# katG – Catalase-peroxidase, Rhizobium favelukesii [W6RCI8]

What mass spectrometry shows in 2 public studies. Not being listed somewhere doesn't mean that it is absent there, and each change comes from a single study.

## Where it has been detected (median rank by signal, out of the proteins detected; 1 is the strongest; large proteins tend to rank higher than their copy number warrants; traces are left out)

cultured cells  #130 of 3300 (1 study)

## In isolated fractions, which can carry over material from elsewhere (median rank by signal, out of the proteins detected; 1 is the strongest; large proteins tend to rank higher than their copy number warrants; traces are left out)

cultured cells, cytosol  #160 of 1800 (1 study)
cultured cells, culture medium  #250 of 1000 (1 study)